**Sus scrofa Protein kinase C (PRKCA)**

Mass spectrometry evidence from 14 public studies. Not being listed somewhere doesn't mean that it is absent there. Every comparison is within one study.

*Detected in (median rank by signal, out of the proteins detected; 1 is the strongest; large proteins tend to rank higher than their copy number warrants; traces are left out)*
• cerebral cortex: rank 1200 of 4600 (1 study)
• duodenum: rank 1400 of 3500 (1 study)
• caudate nucleus: rank 1700 of 5100 (1 study)
• proximal colon: rank 1500 of 3500 (1 study)
• endometrium: rank 1900 of 5100 (1 study)
• stomach pylorus: rank 1500 of 3000 (1 study)
• granulosa cells: rank 1800 of 4300 (1 study)
• cecum: rank 1700 of 3500 (1 study)
• stomach fundus: rank 1400 of 2400 (1 study)
• anterior pituitary cells: rank 2500 of 6400 (1 study)
• ileum: rank 1900 of 3300 (1 study)
• lung: rank 2400 of 4600 (1 study)
• pancreas: rank 2800 of 6500 (2 studies, 2200 to 3500)
• kidney: rank 2100 of 3300 (1 study)
• lung: rank 2900 of 6100 (1 study)
• jejunum: rank 2200 of 3500 (1 study)
• right ventricle: rank 3100 of 5000 (1 study)
• left ventricle: rank 3200 of 5000 (1 study)
• pancreatic ductal organoids: rank 4400 of 8300 (1 study)

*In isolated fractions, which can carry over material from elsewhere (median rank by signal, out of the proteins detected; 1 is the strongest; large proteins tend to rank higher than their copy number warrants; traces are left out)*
• gastric parietal cells, tubulovesicles: rank 360 of 2400 (1 study)
• gastric parietal cells, stimulation-associated vesicles: rank 380 of 2400 (1 study)

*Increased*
• longissimus dorsi muscle of large-body Lijiang pigs; 6 months vs 0 months old, large-body Lijiang pigs: 1.6x (n=3)
• longissimus dorsi muscle of small-body Lijiang pigs; 6 months vs 0 months old, small-body Lijiang pigs: 2x (n=3)